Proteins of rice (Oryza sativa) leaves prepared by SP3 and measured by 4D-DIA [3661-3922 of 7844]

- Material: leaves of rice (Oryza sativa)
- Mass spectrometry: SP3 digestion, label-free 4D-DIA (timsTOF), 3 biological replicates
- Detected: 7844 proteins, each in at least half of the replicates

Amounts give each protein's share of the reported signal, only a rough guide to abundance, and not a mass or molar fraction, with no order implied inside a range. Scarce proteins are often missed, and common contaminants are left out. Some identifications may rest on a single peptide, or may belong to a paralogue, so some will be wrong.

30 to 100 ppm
- A0A0R7VIM3 (Cysteine proteinase inhibitor)
- atpI (ATP synthase subunit a, chloroplastic)
- B1142B04.25-2 (galactinol--sucrose galactosyltransferase)
- B1158C05.2-1 (O-acetyltransferase-like)
- Chib3H-h (Xylanase inhibitor protein 2)
- CLPB3 (Chaperone protein ClpB3, mitochondrial)
- CML27 (Probable calcium-binding protein CML27)
- CYP76M7 (Ent-cassadiene C11-alpha-hydroxylase 1)
- HDAC1 (Histone deacetylase 1)
- HDAC2 (Histone deacetylase 2)
- ISA3 (Isoamylase 3, chloroplastic)
- KIN13A (Kinesin-like protein KIN-13A)
- KINUB (Kinesin-like protein KIN-UB)
- LOC_Os03g04370 (Expressed protein)
- LOC_Os03g14590 (39 kDa EF-Hand containing protein, putative, expressed)
- LOC_Os03g44660 (5'-nucleotidase)
- LOC_Os03g53360 (Transferase family protein, expressed)
- LOC_Os11g07850 (Protein-tyrosine phosphatase)
- LOC_Os11g12330 (NB-ARC domain, putative)
- LOC_Os11g16990 (Uncharacterized protein)
- LOC_Os12g43590 (Pyridine nucleotide-disulfide oxidoreductase domain-containing protein 2)
- LOGL7 (Probable cytokinin riboside 5'-monophosphate phosphoribohydrolase LOGL7)
- MAN2 (Mannan endo-1,4-beta-mannosidase 2)
- MAP70.3 (Microtubule-associated protein 70-3)
- MCM2 (DNA replication licensing factor MCM2)
- MCM3 (DNA replication licensing factor MCM3)
- MDAR1 (Monodehydroascorbate reductase 1, peroxisomal)
- MRS2-I (Magnesium transporter MRS2-I)
- NAAT1 (Nicotianamine aminotransferase 1)
- NCBP (Eukaryotic translation initiation factor NCBP)
- OEP21 (Outer envelope pore protein 21, chloroplastic)
- OJ1077_E05.22-1 (Leucine-rich repeat transmembrane protein kinase)
- OJ1119_A01.23-1 (Large ribosomal subunit protein bL9c)
- OJ1150_E04.123 (Os07g0687500 protein)
- OJ1340_C08.128 (Peroxidase)
- OJ1361_E02.102 (Os07g0177300 protein)
- OJ1369_G08.10-1 (20 kDa chaperonin, chloroplast)
- Os01g0121700 (ATP-binding-cassette protein)
- Os01g0167400 (rRNA N-glycosylase)
- Os01g0183000 (Os01g0183000 protein)
- Os01g0219000 (Os01g0219000 protein)
- Os01g0265200 (Os01g0265200 protein)
- Os01g0269700 (Os01g0269700 protein)
- Os01g0335700 (Os01g0335700 protein)
- Os01g0338000 (Os01g0338000 protein)
- Os01g0588500 (Os01g0588500 protein)
- Os01g0593000 (Os01g0593000 protein)
- Os01g0597800 (Glycosyltransferase)
- Os01g0603000 (Nuclear RNA binding protein)
- Os01g0614900 (Ubiquitin-like modifier-activating enzyme ATG7)
- Os01g0618400 (DEAD-box ATP-dependent RNA helicase 25)
- Os01g0649900 (Os01g0649900 protein)
- Os01g0679600 (Os01g0679600 protein)
- Os01g0729100 (Os01g0729100 protein)
- Os01g0750600 (non-specific serine/threonine protein kinase)
- Os01g0756600 (Os01g0756600 protein)
- Os01g0765400 (Serpin-Z1)
- Os01g0769700 (Os01g0769700 protein)
- Os01g0830000 (ABC transporter subunit-like)
- Os01g0830500 (Os01g0830500 protein)
- Os01g0833200 (Homoserine dehydrogenase-like)
- Os01g0835000 (Os01g0835000 protein)
- Os01g0837300 (UDP-glucuronate decarboxylase)
- Os01g0841600 (Os01g0841600 protein)
- Os01g0907300 (Os01g0907300 protein)
- Os01g0933900 (glutathione transferase)
- Os02g0111700 (Ribosomal protein L37)
- Os02g0119400 (Os02g0119400 protein)
- Os02g0119800 (Os02g0119800 protein)
- Os02g0161200 (Zinc finger CCCH domain-containing protein 13)
- Os02g0209100 (Coatomer subunit beta'-2)
- Os02g0269600 (Os02g0269600 protein)
- Os02g0465400 (7-dehydrocholesterol reductase)
- Os02g0529700 (60S acidic ribosomal protein P2A)
- Os02g0538000 (threonine--tRNA ligase)
- Os02g0557700 (Os02g0557700 protein)
- Os02g0580500 (Prohibitin)
- Os02g0651300 (Chaperone protein dnaJ-like)
- Os02g0668400 (Os02g0668400 protein)
- Os02g0682500 (Anthocyanin biosynthetic gene regulator PAC1)
- Os02g0684300 (Os02g0684300 protein)
- Os02g0732700 (Os02g0732700 protein)
- Os02g0778200 (isoleucine--tRNA ligase)
- Os02g0804500 (Heat shock protein dnaJ)
- Os02g0822800 (Acyl-CoA binding protein-like)
- Os02g0827300 (Os02g0827300 protein)
- Os03g0207300 (Casein kinase II subunit alpha)
- Os03g0284500 (Os03g0284500 protein)
- Os03g0295400 (DNA-directed RNA polymerases I and III subunit RPAC1)
- Os03g0321800 (lipoyl(octanoyl) transferase)
- Os03g0387800 (Expressed protein)
- Os03g0418800 (Os03g0418800 protein)
- Os03g0579000 (Os03g0579000 protein)
- Os03g0645100 (Pyruvate dehydrogenase E1 component subunit beta-4, chloroplastic)
- Os03g0685500 (Os03g0685500 protein)
- Os03g0702000 (Glycosyltransferase)
- Os03g0708400 (Os03g0708400 protein)
- Os03g0725400 (Os03g0725400 protein)
- Os03g0761500 (Os03g0761500 protein)
- Os03g0772800 (Cytochrome c oxidase subunit VIa)
- Os03g0790500 (Os03g0790500 protein)
- Os03g0833100 (Os03g0833100 protein)
- Os03g0841800 (non-specific serine/threonine protein kinase)
- Os03g0850900 (Basic blue copper protein)
- Os04g0385700 (Branchpoint-bridging protein)
- Os04g0456300 (Os04g0456300 protein)
- Os04g0457500 (Glutathione hydrolase)
- Os04g0555400 (OSJNBb0012E24.3 protein)
- Os04g0563000 (O-fucosyltransferase family protein)
- Os04g0636100 (Hexosyltransferase)
- Os04g0662800 (Os04g0662800 protein)
- Os04g0685800 (Os04g0685800 protein)
- Os05g0111200 (Amino acid selective channel protein)
- Os05g0235800 (DNA replication licensing factor MCM6)
- Os05g0373400 (Os05g0373400 protein)
- Os05g0435700 (3-hydroxyacyl-[acyl-carrier-protein] dehydratase)
- Os05g0491200 (Os05g0491200 protein)
- Os05g0526800 (Glycosyltransferase)
- Os06g0103600 (glycine--tRNA ligase)
- Os06g0158000 (Acyl-CoA synthetase)
- Os06g0160600 (Os06g0160600 protein)
- Os06g0231300 (Os06g0231300 protein)
- Os06g0506600 (Os06g0506600 protein)
- Os06g0557100 (Os06g0557100 protein)
- Os06g0593100 (Os06g0593100 protein)
- Os06g0607800 (26S proteasome regulatory particle triple-A ATPase subunit4)
- Os07g0122400 (Os07g0122400 protein)
- Os07g0252000 (Probable cytosolic iron-sulfur protein assembly protein CIAO1 homolog)
- Os07g0485400 (asparagine--tRNA ligase)
- Os07g0510500 (Os07g0510500 protein)
- Os07g0557700 (Os07g0557700 protein)
- Os07g0573400 (Carboxyl-terminal proteinase)
- Os07g0608400 (PHD finger protein ALFIN-LIKE 9)
- Os07g0681100 (Os07g0681100 protein)
- Os08g0119000 (COP9 signalosome complex subunit 3)
- Os08g0122000 (Serine/threonine protein phosphatase 2A regulatory subunit)
- Os08g0137400 (Os08g0137400 protein)
- Os08g0152800 (Os08g0152800 protein)
- Os08g0230200 (Os08g0230200 protein)
- Os08g0266300 (Os08g0266300 protein)
- Os08g0282400 (Alpha-soluble NSF attachment protein)
- Os08g0288200 (Probable adenylate kinase 5, chloroplastic)
- Os08g0310100 (Os08g0310100 protein)
- Os08g0410500 (Os08g0410500 protein)
- Os08g0412500 (Mitochondrial pyruvate carrier)
- Os08g0485900 (CfxY protein)
- Os08g0545000 (Os08g0545000 protein)
- Os09g0249900 (Ferredoxin-thioredoxin reductase catalytic chain, chloroplastic)
- Os09g0284200 (Serine/threonine-protein phosphatase)
- Os09g0364000 (Zinc finger CCCH domain-containing protein 59)
- Os09g0465800 (Os09g0465800 protein)
- Os09g0482900 (Glycosyltransferase)
- Os09g0491788 (Os09g0491788 protein)
- Os09g0494200 (chitinase)
- Os09g0494300 (Os09g0494300 protein)
- Os09g0497000 (Os09g0497000 protein)
- Os09g0541500 (Trafficking protein particle complex subunit 2-like protein)
- Os10g0154000 (Os10g0154000 protein)
- Os10g0445500 (HR-like lesion-inducer family protein)
- Os10g0464000 (Hypersensitive-induced response protein)
- Os10g0509200 (Os10g0509200 protein)
- Os10g0512700 (Os10g0512700 protein)
- Os10g0545800 (Cytochrome c-type biogenesis protein)
- Os10g0571200 (Pyruvate kinase)
- Os11g0270500 (Os11g0270500 protein)
- Os11g0525800 (Os11g0525800 protein)
- Os11g0557300 (Os11g0557300 protein)
- Os11g0599500 (DEAD-box ATP-dependent RNA helicase 52C)
- Os11g0676050 (Os11g0676050 protein)
- Os12g0152100 (Os12g0152100 protein)
- Os12g0278800 (Zinc finger CCCH domain-containing protein 65)
- Os12g0288801 (Os12g0288801 protein)
- Os12g0431300 (Os12g0431300 protein)
- Os12g0548200 (Os12g0548200 protein)
- Os12g0554800 (Os12g0554800 protein)
- OSJNBa0010D22.27 (DNA helicase)
- OSJNBa0021H05.23 (Glycosyltransferase)
- OSJNBa0040D23.22 (Nucleoid DNA binding protein)
- OSJNBa0050H14.5 (Os03g0178400 protein)
- OSJNBa0052F07.9 (Os03g0800500 protein)
- OSJNBa0079B15.16 (Os03g0765800 protein)
- OSJNBa0081P02.5 (Trehalose 6-phosphate phosphatase)
- OSJNBa0091P11.4 (YdbS-like PH domain-containing protein)
- OSJNBb0021G19.12 (Expressed protein)
- OSJNBb0031A14.2 (Expressed protein, having alternative splicing products)
- OSJNBb0033N16.4 (Receptor kinase)
- OsJ_02339 (Serine aminopeptidase S33 domain-containing protein)
- OsJ_03210 (Histone-binding protein RBBP4 N-terminal domain-containing protein)
- OsJ_03507 (AAA+ ATPase domain-containing protein)
- OsJ_04480 (VWFA domain-containing protein)
- OsJ_05021 (Protein transport protein sec16)
- OsJ_05377 (Uncharacterized protein)
- OsJ_06104 (RRM domain-containing protein)
- OsJ_07147 (Chloride channel protein)
- OsJ_07386 (Uncharacterized protein)
- OsJ_07538 (TOG domain-containing protein)
- OsJ_07974 (Uncharacterized protein)
- OsJ_08094 (CYTH domain-containing protein)
- OsJ_08386 (AAA+ ATPase domain-containing protein)
- OsJ_09166 (pyridoxal 5'-phosphate synthase)
- OsJ_09377 (CYRIA/CYRIB Rac1 binding domain-containing protein)
- OsJ_09540 (USP domain-containing protein)
- OsJ_09642 (Tubulin-tyrosine ligase family protein, expressed)
- OsJ_10272 (Protein kinase domain-containing protein)
- OsJ_10340 (Gnk2-homologous domain-containing protein)
- OsJ_12264 (Protein kinase domain-containing protein)
- OsJ_12366 (Uncharacterized protein)
- OsJ_12413 (Pre-mRNA polyadenylation factor Fip1 domain-containing protein)
- OsJ_12508 (Deoxyhypusine synthase)
- OsJ_12710 (BOS complex subunit TMEM147)
- OsJ_13497 (OSJNBa0068L06.9 protein)
- OsJ_13542 (RanBP2-type domain-containing protein)
- OsJ_15183 (Plant intracellular Ras-group-related LRR protein 3)
- OsJ_15623 (OSJNBa0011L07.8 protein)
- OsJ_18491 (Peptidase A1 domain-containing protein)
- OsJ_18710 (Uncharacterized protein)
- OsJ_19406 (Polygalacturonase)
- OsJ_19441 (phosphoethanolamine N-methyltransferase)
- OsJ_21038 (Uncharacterized protein)
- OsJ_21984 (Uncharacterized protein)
- OsJ_22372 (Heat-shock protein)
- OsJ_22445 (Cadmium/zinc-transporting ATPase HMA1, chloroplastic)
- OsJ_22693 (Zinc finger protein-like)
- OsJ_23660 (Uncharacterized protein)
- OsJ_25118 (VWFA domain-containing protein)
- OsJ_26776 (PPIase cyclophilin-type domain-containing protein)
- OsJ_27225 (phospholipase D)
- OsJ_27363 (carbonic anhydrase)
- OsJ_27983 (J domain-containing protein)
- OsJ_28200 (glutathione transferase)
- OsJ_29345 (TRIP4/RQT4 C2HC5-type zinc finger domain-containing protein)
- OsJ_29515 (GOST seven transmembrane domain-containing protein)
- OsJ_31136 (Glycosyl hydrolase family 95 N-terminal domain-containing protein)
- OsJ_31300 (CG-1 domain-containing protein)
- OsJ_31613 (Protein kinase domain-containing protein)
- OsJ_31887 (Exportin-4)
- OsJ_31968 (Myosin)
- OsJ_32083 (Uncharacterized protein)
- OsJ_32408 (Flavin-containing monooxygenase)
- OsJ_33500 (Uncharacterized protein)
- OsJ_34216 (Phosphatidate cytidylyltransferase, mitochondrial)
- OsJ_35408 (protein-synthesizing GTPase)
- OsJ_35613 (Enoyl reductase (ER) domain-containing protein)
- OsJ_36674 (Nucleobase-ascorbate transporter 3)
- P0024G09.5-1 (cDNA clone:J023036E09, full insert sequence)
- P0025D05.29 (Putative subtilisin-like protein)
- P0104B02.44 (Storekeeper protein)
- P0496C02.119 (Glycosyltransferase)
- P0690B02.26-1 (Os01g0721900 protein)
- PDX12 (Probable pyridoxal 5'-phosphate synthase subunit PDX1.2)
- PhyB (Phytochrome b)
- PUB12 (U-box domain-containing protein 12)
- PURA2 (Adenylosuccinate synthetase 2, chloroplastic)
- RAB16D (Dehydrin Rab16D)
- RFC2 (Replication factor C subunit 2)
- rpl16 (Large ribosomal subunit protein uL16c)
- RPL5B (Large ribosomal subunit protein uL18y)
- RPS17 (Small ribosomal subunit protein uS17c)
- SAPK1 (Serine/threonine-protein kinase SAPK1)
- SCAMP2 (Secretory carrier-associated membrane protein 2)
- SDH7 (Succinate dehydrogenase subunit 7, mitochondrial)
- ZIP2 (Zinc transporter 2)